Equus caballus PPP1R13L (protein phosphatase 1, regulatory subunit 13 like) [ENSECAP00000022387]

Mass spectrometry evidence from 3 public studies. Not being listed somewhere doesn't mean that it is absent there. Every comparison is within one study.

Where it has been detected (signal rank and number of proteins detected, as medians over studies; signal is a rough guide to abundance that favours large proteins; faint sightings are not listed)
left ventricle; no. 1000 of 4500 (1 study)
right ventricle; no. 1100 of 4600 (1 study)
left atrium; no. 1100 of 3100 (3 studies, 1000 to 1900)
right atrium; no. 1500 of 3900 (2 studies, 1100 to 1900)